## BT_1798 (DUF4925 domain-containing protein) in Bacteroides thetaiotaomicron

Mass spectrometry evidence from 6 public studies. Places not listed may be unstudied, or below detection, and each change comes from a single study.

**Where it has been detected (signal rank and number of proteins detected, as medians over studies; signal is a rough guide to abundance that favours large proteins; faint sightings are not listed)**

• cultured cells | #650 of 1900 (4 studies, 210 to 920)
• cultured cells (Bacteroides thetaiotaomicron with Agathobacter rectalis) | #950 of 2000 (1 study)

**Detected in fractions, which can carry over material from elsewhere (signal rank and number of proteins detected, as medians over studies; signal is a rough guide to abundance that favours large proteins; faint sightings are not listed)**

• cultured cells, membranes | #140 of 3200 (1 study)
• cultured cells, outer membrane vesicles | #73 of 760 (1 study)

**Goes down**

• whole cells of Bacteroides thetaiotaomicron VPI-5482 | BT1221 (G6PDH) deletion vs wild type | 3x (n=6)